## Homo sapiens B2RDY9, Adenylyl cyclase-associated protein

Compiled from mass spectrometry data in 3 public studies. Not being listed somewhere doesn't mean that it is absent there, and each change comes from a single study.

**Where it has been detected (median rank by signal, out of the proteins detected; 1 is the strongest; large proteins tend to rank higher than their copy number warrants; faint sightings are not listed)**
liver microtissues: no. 180 of 1300 (1 study)
mitral valve: no. 190 of 780 (1 study)

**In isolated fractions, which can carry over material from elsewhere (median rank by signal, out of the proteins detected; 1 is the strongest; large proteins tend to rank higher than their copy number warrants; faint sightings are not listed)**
monocyte-derived macrophages, cell surface: no. 190 of 890 (1 study)